**Arabidopsis thaliana NASP, Tetratricopeptide repeat (TPR)-like superfamily protein**

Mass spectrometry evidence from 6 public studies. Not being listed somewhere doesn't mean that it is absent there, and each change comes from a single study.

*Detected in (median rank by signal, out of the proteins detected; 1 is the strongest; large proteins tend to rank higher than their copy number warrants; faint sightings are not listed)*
mature pollen | rank 680 of 3700 (1 study)
seed | rank 3600 of 7800 (1 study)
seedling | rank 3400 of 6300 (2 studies, 3100 to 3600)

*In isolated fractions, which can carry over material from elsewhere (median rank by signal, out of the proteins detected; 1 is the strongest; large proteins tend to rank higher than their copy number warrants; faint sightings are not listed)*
cell suspension culture, soluble fraction | rank 470 of 6000 (1 study)

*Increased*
seeds of Arabidopsis thaliana accession Cvi-0 vs seeds of Arabidopsis thaliana accession Col-0 | Cvi-0 vs Col-0, imbibed seeds, monosomal fraction | 2.2-fold (n=3)
seeds of Arabidopsis thaliana accession Cvi-0 vs seeds of Arabidopsis thaliana accession Col-0 | Cvi-0 vs Col-0, imbibed seeds, polysomal fraction | 3-fold (n=3)